Title: MMP0596 (RNA 2-O-methyl modification protein (NOP5/NOP56)) in Methanococcus maripaludis

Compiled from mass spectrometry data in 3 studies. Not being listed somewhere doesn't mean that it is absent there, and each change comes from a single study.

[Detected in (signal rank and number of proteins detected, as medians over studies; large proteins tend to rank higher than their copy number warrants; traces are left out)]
* cultured cells	no. 240 of 730 (3 studies, 240 to 340)
* cultured cells (Methanococcus maripaludis with Desulfovibrio vulgaris)	no. 1100 of 3000 (1 study)

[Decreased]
* syntrophic coculture of Methanococcus maripaludis and Desulfovibrio vulgaris; HR2 coculture sample 1000 vs ancestral coculture: 2.6× (n=5)